# DUSP14 (Dual specificity protein phosphatase 14) in Homo sapiens [O95147]

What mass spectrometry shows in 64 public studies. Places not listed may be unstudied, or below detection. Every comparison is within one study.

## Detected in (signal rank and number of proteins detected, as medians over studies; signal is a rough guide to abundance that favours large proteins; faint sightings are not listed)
  hair shaft; #63 of 440 (3 studies, 44 to 73)
  stratum corneum; #300 of 3500 (1 study)
  skin organoid epidermis; #1800 of 7100 (1 study)
  amniotic fluid cells; #1300 of 2700 (1 study)
  epidermis; #1200 of 1900 (1 study)
  keratinocytes; #1800 of 4400 (2 studies, 1700 to 1900)
  epidermal keratinocytes; #1600 of 3400 (2 studies, 1500 to 1700)
  transplanted colon organoids; #2500 of 6700 (1 study)
  craniopharyngioma; #1800 of 3600 (1 study)
  skin; #1900 of 3600 (4 studies, 800 to 2200)
  OE33 cells; #2400 of 5500 (1 study)
  N/TERT-1 keratinocytes; #2800 of 6900 (1 study)
  head and neck squamous cell carcinoma tumor; #3400 of 9200 (1 study)
  epidermis of skin equivalent; #2200 of 3700 (1 study)
  bronchial epithelial cells; #2700 of 5500 (1 study)
  bronchial epithelial cells (Homo sapiens with Severe acute respiratory syndrome-related coronavirus); #2700 of 5400 (1 study)
  bronchial epithelial cells (Homo sapiens with Severe acute respiratory syndrome coronavirus 2); #2800 of 5400 (1 study)
  heart left ventricle; #3400 of 5500 (1 study)
  EGI-1 cells; #3500 of 5800 (1 study)
  lentoid bodies; #4300 of 8700 (1 study)
  colon organoids; #4100 of 7400 (1 study)
  fibroblasts; #4100 of 7600 (1 study)
  IMR-90 cells; #4100 of 7500 (1 study)
  Flp-In 293 cells; #4600 of 7700 (1 study)
  H441 cells; #4700 of 7600 (1 study)
  MCF10A cells; #4500 of 6900 (2 studies, 4400 to 4700)
  SW480 cells; #5300 of 8800 (2 studies, 5100 to 5400)
  HEK293 cells; #5100 of 8200 (4 studies, 4700 to 6100)
  articular chondrocytes; #4900 of 7200 (1 study)
  melanoma; #5100 of 7300 (1 study)
  HEK293 Flp-In cells; #5500 of 8400 (1 study)
  trophectoderm-like cells; #5700 of 8600 (1 study)
  HAP1 cells; #5900 of 8500 (2 studies, 5200 to 6600)
  1321N1 cells; #6700 of 11000 (1 study)
  PSN1 cells; #6100 of 8900 (1 study)
  HCT116 cells; #7200 of 11000 (1 study)
  Merkel cell carcinoma xenograft tumor (Homo sapiens with Mus musculus); #7500 of 11000 (1 study)

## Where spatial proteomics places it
  cytosol, including cytoskeleton; HCC827 cells, NCI-H322 cells
  nucleus; HEK293 cells

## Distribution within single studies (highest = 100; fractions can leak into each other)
  HCC1954 cells 100, HCC1937 cells 88, HCC1569 cells 76, SK-BR-3 cells 76, down to MCF7 cells 36
  BT-20 cells 100, T47D cells 80, HCC38 cells 52, SUM149PT cells 50, down to CAL-51 cells 28
  HCC1599 cells 100, MDA-MB-231 cells 82, HCC2157 cells 74, SUM185PE cells 74, down to BT-549 cells 57

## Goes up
  human A375 melanoma cells | riboflavin-deficient vs 1 µM riboflavin medium, 144 h | 1.8x (n=5)
  human A549 lung carcinoma cells | cisplatin vs dimethylformamide vehicle | 2x (n=5)
  human Calu-3 lung adenocarcinoma cells | alpha variant SARS-CoV-2 (7 days) vs not infected | 1.5x (n=3)
  human HCC827 lung adenocarcinoma cells | gefitinib-resistant HCC827/GR vs parental HCC827 | quantified only in GR resistant (n=3)
  human HEK293 wild-type cells | hypoxia (1% O2, 1 week) vs normoxia (21% O2) | 2.3x (n=3)
  human HEK293T cells | chronic heat stress 39 °C for 1 day vs 37 °C, wild type | 2.1x (n=3)
  human HEK293T cells | chronic heat stress 39 °C for 4 days vs 37 °C, Hsp90α knockout | 7.3x (n=3)
  human HEK293T cells | chronic heat stress 39 °C for 1 day vs 37 °C, Hsp90β knockout | 2.5x (n=3)
  human HEK293T cells | chronic heat stress 39 °C for 4 days vs 37 °C, Hsp90β knockout | 2.4x (n=3)
  human HFFF-TERT fibroblasts | MG132 (from 2 h after infection) vs no MG132, in vaccinia virus infection at 12 h | 2x (n=3)
  human IMR90 lung fibroblasts | 8 uM Bortezomib (4 h) vs untreated, proliferative cells | 1.6x (n=4)
  human induced pluripotent stem cells differentiated into keratinocytes in culture | day 17 of differentiation vs day 0 | 1.6x (n=5)
  human induced pluripotent stem cells differentiated into keratinocytes in culture | passage 0 vs day 17 of differentiation | 4.2x (n=5)
  early-stage non-small cell lung cancer tumours | squamous cell carcinoma vs adenocarcinoma | 2x (n=32)

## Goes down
  human HMC3 microglial cells | narciclasine (24 h) vs DMSO | 3.8x (n=3)
  human HMC3 microglial cells | Torin2 (24 h) vs DMSO | 8.3x (n=3)
  proliferative early-passage human IMR90 lung fibroblasts | Inflachromene (5 days) vs untreated | 1.8x (n=3)
  proliferative early-passage human IMR90 lung fibroblasts | serum starvation (0.01% FBS, 1 day) vs complete medium | 1.9x (n=3)
  human induced pluripotent stem cells 201B7 vs human dermal fibroblasts HDF1388 in culture | iPSC 201B7 vs parental dermal fibroblasts | 5.2x (n=3)
  laser-microdissected inner epidermis (excluding stratum corneum) of human skin biopsies | lesional vs non-lesional skin of psoriasis patients | 1.5x (n=8)
  human LNCaP prostate cancer cells vs human RWPE-1 benign prostate epithelial cells | LNCaP prostate cancer cells vs benign RWPE-1 cells, both in MEM | quantified only in RWPE-1 MEM (n=3)
  human MCF7 breast cancer cells | long-term estrogen-deprived (LTED) cells in their own estrogen-free medium vs parental cells in normal medium | quantified only in parental (n=3)
  human MCF7 breast cancer cells | tamoxifen-resistant (TAMR) cells with 4-hydroxytamoxifen vs parental cells in normal medium | quantified only in parental (n=3)
  human NCI-H1944 lung adenocarcinoma cells | IFN-γ (24 h) vs no IFN-γ, both with PTP4A1 siRNA | 1.6x (n=3)
  human NCI-H1944 lung adenocarcinoma cells | IFN-γ (48 h) vs no IFN-γ, both with PTP4A1 siRNA | 1.6x (n=3)
  human PANC-1 pancreatic cancer cells | PRLX-93936 (500 nM, 10 h) vs DMSO | 1.7x (n=3)
  human PC3 prostate cancer cells vs human RWPE-1 benign prostate epithelial cells | PC3 prostate cancer cells vs benign RWPE-1 cells, both in MEM | quantified only in RWPE-1 MEM (n=3)
  in vitro differentiated human SGBS adipocytes | rosiglitazone vs DMSO (4 days) | 1.6x (n=4)
  in vitro differentiated human SGBS adipocytes | 10 µM TBBPS vs DMSO (4 days) | 1.8x (n=4)
  in vitro differentiated human SGBS adipocytes | 10 µM TCBPS vs DMSO (4 days) | 1.6x (n=4)
  in vitro differentiated human SGBS adipocytes | rosiglitazone vs DMSO (8 days) | 2.2x (n=3)
  in vitro differentiated human SGBS adipocytes | 10 µM TBBPS vs DMSO (8 days) | 1.8x (n=4)
  PMA-differentiated human THP-1 macrophages | MVA infection (12 h) vs mock-infected (12 h) | 1.8x (n=2)
  PMA-differentiated human THP-1 macrophages | MVA infection with cytosine arabinoside (12 h) vs mock-infected (12 h) | 1.7x (n=2)
  PMA-differentiated human THP-1 macrophages | heat-inactivated MVA (12 h) vs mock-infected (12 h) | 1.7x (n=2)

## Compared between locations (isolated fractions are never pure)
  Homo sapiens foreskin fibroblasts | nuclear vs cytoplasmic fraction, mock-infected | 6.6x higher (n=3)